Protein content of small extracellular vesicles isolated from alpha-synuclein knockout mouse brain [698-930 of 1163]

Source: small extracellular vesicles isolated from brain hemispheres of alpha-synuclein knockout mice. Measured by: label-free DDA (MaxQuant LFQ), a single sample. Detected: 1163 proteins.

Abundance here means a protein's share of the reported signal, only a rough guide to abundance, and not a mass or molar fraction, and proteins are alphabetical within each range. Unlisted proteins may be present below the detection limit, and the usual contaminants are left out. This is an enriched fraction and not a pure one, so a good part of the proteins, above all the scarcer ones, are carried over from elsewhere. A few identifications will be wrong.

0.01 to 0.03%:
- Abi2, Abl interactor 2
- Actbl2, Beta-actin-like protein 2
- Adcy5/Adcy6, Adenylate cyclase type 5
- Adcy9, Adenylate cyclase type 9
- Adgrl1, Adhesion G protein-coupled receptor L1
- Adgrl3, Adhesion G protein-coupled receptor L3
- Adsl, Adenylosuccinate lyase
- Adss2, Adenylosuccinate synthetase isozyme 2
- Agpat1, 1-acyl-sn-glycerol-3-phosphate acyltransferase alpha
- Ahsa1, Activator of 90 kDa heat shock protein ATPase homolog 1
- Akr7a2, Aflatoxin B1 aldehyde reductase member 2
- Aldh6a1, Methylmalonate-semialdehyde/malonate-semialdehyde dehydrogenase [acylating], mitochondrial
- Ankh, Mineralization regulator ANKH
- Anxa3, Annexin A3
- Ap3b2, AP-3 complex subunit beta-2
- Ap3m2, AP-3 complex subunit mu-2
- Arf6, ADP-ribosylation factor 6
- Arhgap1, Rho GTPase-activating protein 1
- Arl3, ADP-ribosylation factor-like protein 3
- Atp5pd, ATP synthase peripheral stalk subunit d, mitochondrial
- Atp6v1g1, V-type proton ATPase subunit G 1
- Bpnt2, Golgi-resident adenosine 3',5'-bisphosphate 3'-phosphatase
- Btbd17, BTB/POZ domain-containing protein 17
- Calu, Calumenin
- Camk2d, Calcium/calmodulin-dependent protein kinase type II subunit delta
- Capn5, Calpain-5
- Cask, Peripheral plasma membrane protein CASK
- Cbr2, Carbonyl reductase [NADPH] 2
- Cbr3, Carbonyl reductase [NADPH] 3
- Ccny, Cyclin-Y
- Cct5, T-complex protein 1 subunit epsilon
- Cdk5, Cyclin-dependent kinase 5
- Chid1, Chitinase domain-containing protein 1
- Clcn3, H(+)/Cl(-) exchange transporter 3
- Cntfr, Ciliary neurotrophic factor receptor subunit alpha
- Cntn2, Contactin-2
- Cntnap2, Contactin-associated protein-like 2
- Cops4, COP9 signalosome complex subunit 4
- Coro1a, Coronin-1A
- Coro1c, Coronin-1C
- Cox6a1, Cytochrome c oxidase subunit 6A1, mitochondrial
- Cpd, Carboxypeptidase D
- Cplx1, Complexin-1
- Cryab, Alpha-crystallin B chain
- Csnk2a1, Casein kinase II subunit alpha
- Ctnna2, Catenin alpha-2
- Ctsb, Cathepsin B
- Cul5, Cullin-5
- Dctn2, Dynactin subunit 2
- Ddb1, DNA damage-binding protein 1
- Ddc, Aromatic-L-amino-acid decarboxylase
- Ddx39b/Ddx39a, Spliceosome RNA helicase Ddx39b
- Dlst, Dihydrolipoyllysine-residue succinyltransferase component of 2-oxoglutarate dehydrogenase complex, mitochondrial
- Dnajb11, DnaJ homolog subfamily B member 11
- Dnajc6, Auxilin
- Dnpep, Aspartyl aminopeptidase
- Dpysl3, Dihydropyrimidinase-related protein 3
- Dusp3, Dual specificity protein phosphatase 3
- Dync1li1, Cytoplasmic dynein 1 light intermediate chain 1
- Eif5a, Eukaryotic translation initiation factor 5A-1
- Enoph1, Enolase-phosphatase E1
- Epb41l1, Band 4.1-like protein 1
- Epha4, Ephrin type-A receptor 4
- Ermp1, Endoplasmic reticulum metallopeptidase 1
- Etfa, Electron transfer flavoprotein subunit alpha, mitochondrial
- Etfb, Electron transfer flavoprotein subunit beta
- Extl2, Exostosin-like 2
- Fabp5, Fatty acid-binding protein 5
- Fam136a, Protein FAM136A
- Fam171a2, Protein FAM171A2
- Fam234b, Protein FAM234B
- Fkbp4, Peptidyl-prolyl cis-trans isomerase FKBP4
- Folh1, Glutamate carboxypeptidase 2
- Gabra3, Gamma-aminobutyric acid receptor subunit alpha-3
- Gad1, Glutamate decarboxylase 1
- Gatd3, Glutamine amidotransferase-like class 1 domain-containing protein 3, mitochondrial
- Gdpd1, Lysophospholipase D GDPD1
- Gja1, Gap junction alpha-1 protein
- Gnal, Guanine nucleotide-binding protein G(olf) subunit alpha
- Gng12, Guanine nucleotide-binding protein G(I)/G(S)/G(O) subunit gamma-12
- Gpc1, Glypican-1
- Gpr158, Metabotropic glycine receptor
- Grb2, Growth factor receptor-bound protein 2
- Grin2a, Glutamate receptor ionotropic, NMDA 2A
- Grm1, Metabotropic glutamate receptor 1
- Gsr, Glutathione reductase, mitochondrial
- Gucy1b1, Guanylate cyclase soluble subunit beta-1
- Hagh, Hydroxyacylglutathione hydrolase, mitochondrial
- Hars1/Hars2, Histidine--tRNA ligase, cytoplasmic
- Hdhd2, Haloacid dehalogenase-like hydrolase domain-containing protein 2
- Hsd17b12, Very-long-chain 3-oxoacyl-CoA reductase
- Hsd17b4, Peroxisomal multifunctional enzyme type 2
- Hspa12a, Heat shock 70 kDa protein 12A
- Hspa13, Heat shock 70 kDa protein 13
- Hspa9, Stress-70 protein, mitochondrial
- Hycc2, Hyccin 2
- Idh2, Isocitrate dehydrogenase [NADP], mitochondrial
- Iglon5, IgLON family member 5
- Igsf21, Immunoglobulin superfamily member 21
- Immt, MICOS complex subunit Mic60
- Inpp1, Inositol polyphosphate 1-phosphatase
- Inpp5a, Inositol polyphosphate-5-phosphatase A
- Itgav, Integrin alpha-V
- Itgb1, Integrin beta-1
- Itpa, Inosine triphosphate pyrophosphatase
- Jam3, Junctional adhesion molecule C
- Kcna2, Potassium voltage-gated channel subfamily A member 2
- Kiaa1549, UPF0606 protein KIAA1549
- Kif5c/Kif5a, Kinesin heavy chain isoform 5C
- Kpnb1, Importin subunit beta-1
- Lamp1, Lysosome-associated membrane glycoprotein 1
- Lancl1, Glutathione S-transferase LANCL1
- Lgi3, Leucine-rich repeat LGI family member 3
- Lman2l, VIP36-like protein
- Lrrc57, Leucine-rich repeat-containing protein 57
- Lta4h, Leukotriene A-4 hydrolase
- Maoa, Amine oxidase [flavin-containing] A
- Map6, Microtubule-associated protein 6
- Mapk3, Mitogen-activated protein kinase 3
- Mapre2, Microtubule-associated protein RP/EB family member 2
- Mat2b, Methionine adenosyltransferase 2 subunit beta
- Me1, NADP-dependent malic enzyme
- Mras, Ras-related protein M-Ras
- Mtch1, Mitochondrial carrier homolog 1
- Nap1l1, Nucleosome assembly protein 1-like 1
- Nars1, Asparagine--tRNA ligase, cytoplasmic
- Nat14, Probable N-acetyltransferase 14
- Ncln, BOS complex subunit NCLN
- Ndrg1, Protein NDRG1
- Ndrg3, Protein NDRG3
- Ngef, Ephexin-1
- Nipsnap2, Protein NipSnap homolog 2
- Nlgn3, Neuroligin-3
- Nomo1, BOS complex subunit NOMO1
- Npm1, Nucleophosmin
- Nptx1, Neuronal pentraxin-1
- Nptxr, Neuronal pentraxin receptor
- Nudc, Nuclear migration protein nudC
- Oxct1, Succinyl-CoA:3-ketoacid coenzyme A transferase 1, mitochondrial
- Pcmt1, Protein-L-isoaspartate(D-aspartate) O-methyltransferase
- Pcp4, Calmodulin regulator protein PCP4
- Pdcd6, Programmed cell death protein 6
- Pde10a, cAMP and cAMP-inhibited cGMP 3',5'-cyclic phosphodiesterase 10A
- Pde1b, Dual specificity calcium/calmodulin-dependent 3',5'-cyclic nucleotide phosphodiesterase 1B
- Pfdn1, Prefoldin subunit 1
- Pgap1, GPI inositol-deacylase
- Pgd, 6-phosphogluconate dehydrogenase, decarboxylating
- Pi4ka, Phosphatidylinositol 4-kinase alpha
- Pigt, GPI-anchor transamidase component PIGT
- Pip4k2b, Phosphatidylinositol 5-phosphate 4-kinase type-2 beta
- Plxna1, Plexin-A1
- Plxnb2, Plexin-B2
- Pomgnt2, Protein O-linked-mannose beta-1,4-N-acetylglucosaminyltransferase 2
- Ppme1, Protein phosphatase methylesterase 1
- Ppp2r5e, Serine/threonine-protein phosphatase 2A 56 kDa regulatory subunit epsilon isoform
- Ppp3cb, Serine/threonine-protein phosphatase 2B catalytic subunit beta isoform
- Ppp5c, Serine/threonine-protein phosphatase 5
- Prmt8, Protein arginine N-methyltransferase 8
- Prnp, Major prion protein
- Psma2, Proteasome subunit alpha type-2
- Psmb2, Proteasome subunit beta type-2
- Psmb3, Proteasome subunit beta type-3
- Psmd11, 26S proteasome non-ATPase regulatory subunit 11
- Psmd3, 26S proteasome non-ATPase regulatory subunit 3
- Ptpra, Receptor-type tyrosine-protein phosphatase alpha
- Ptprd, Receptor-type tyrosine-protein phosphatase delta
- Ptprj, Receptor-type tyrosine-protein phosphatase eta
- Pygm, Glycogen phosphorylase, muscle form
- Rab21, Ras-related protein Rab-21
- Rab5c, Ras-related protein Rab-5C
- Rac3, Ras-related C3 botulinum toxin substrate 3
- Ranbp1, Ran-specific GTPase-activating protein
- Rcn1, Reticulocalbin-1
- Rcn2, Reticulocalbin-2
- Rftn2, Raftlin-2
- Rgs6, Regulator of G-protein signaling 6
- Rheb, GTP-binding protein Rheb
- Rhob, Rho-related GTP-binding protein RhoB
- Rph3a, Rabphilin-3A
- Rras/Rras2, Ras-related protein R-Ras
- S100a13, Protein S100-A13
- Sars1, Serine--tRNA ligase, cytoplasmic
- Scamp5, Secretory carrier-associated membrane protein 5
- Sec11a, Signal peptidase complex catalytic subunit SEC11A
- Sec11c, Signal peptidase complex catalytic subunit SEC11C
- Sel1l, Protein sel-1 homolog 1
- Septin2, Septin-2
- Serpinb1a, Leukocyte elastase inhibitor A
- Serpinb6, Serpin B6
- Sez6l, Seizure 6-like protein
- Sez6l2, Seizure 6-like protein 2
- Sfxn1, Sideroflexin-1
- Slc12a2, Solute carrier family 12 member 2
- Slc39a10, Zinc transporter ZIP10
- Slc44a2, Choline transporter-like protein 2
- Slc7a5/Slc7a6, Large neutral amino acids transporter small subunit 1
- Slc9a7, Sodium/hydrogen exchanger 7
- Smap1, Stromal membrane-associated protein 1
- Smpd3, Sphingomyelin phosphodiesterase 3
- Snx12, Sorting nexin-12
- Sparcl1, SPARC-like protein 1
- Spcs2, Signal peptidase complex subunit 2
- Spcs3, Signal peptidase complex subunit 3
- Srr, Serine racemase
- Stim1, Stromal interaction molecule 1
- Stt3a, Dolichyl-diphosphooligosaccharide--protein glycosyltransferase subunit STT3A
- Stt3b, Dolichyl-diphosphooligosaccharide--protein glycosyltransferase subunit STT3B
- Stx12, Syntaxin-12
- Stxbp2, Syntaxin-binding protein 2
- Suclg1, Succinate--CoA ligase [ADP/GDP-forming] subunit alpha, mitochondrial
- Susd2, Sushi domain-containing protein 2
- Syt3, Synaptotagmin-3
- Tecr, Very-long-chain enoyl-CoA reductase
- Tm9sf2, Transmembrane 9 superfamily member 2
- Tm9sf3, Transmembrane 9 superfamily member 3
- Tm9sf4, Transmembrane 9 superfamily member 4
- Tmem43, Transmembrane protein 43
- Tmsb4x, Thymosin beta-4
- Tomm40, Mitochondrial import receptor subunit TOM40 homolog
- Tpp2, Tripeptidyl-peptidase 2
- Trim2, Tripartite motif-containing protein 2
- Tsn, Translin
- Tst, Thiosulfate sulfurtransferase
- Ttc7b, Tetratricopeptide repeat protein 7B
- Tufm, Elongation factor Tu, mitochondrial
- Txndc5, Thioredoxin domain-containing protein 5
- Ubqln2, Ubiquilin-2
- Usp14, Ubiquitin carboxyl-terminal hydrolase 14
- Vat1l, Synaptic vesicle membrane protein VAT-1 homolog-like
- Wfs1, Wolframin
- Yars1, Tyrosine--tRNA ligase, cytoplasmic
- Ywhab, 14-3-3 protein beta/alpha
- Zmpste24, CAAX prenyl protease 1 homolog